# MRPS27 (Uncharacterized protein) in Gallus gallus

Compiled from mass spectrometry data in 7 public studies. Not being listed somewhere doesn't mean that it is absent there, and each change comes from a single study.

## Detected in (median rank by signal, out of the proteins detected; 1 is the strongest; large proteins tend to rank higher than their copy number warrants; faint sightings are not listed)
midbrain [rank 960 of 5800 (1 study)]
DT40 cells [rank 1100 of 5100 (2 studies, 1000 to 1100)]
chondrogenic micromass culture [rank 2100 of 5900 (1 study)]
liver [rank 2100 of 5300 (1 study)]
brain [rank 2600 of 6300 (1 study)]

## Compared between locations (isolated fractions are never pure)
migrasomes (trypsin) vs cell body — Gallus gallus embryo cells — 2.2-fold higher (n=2)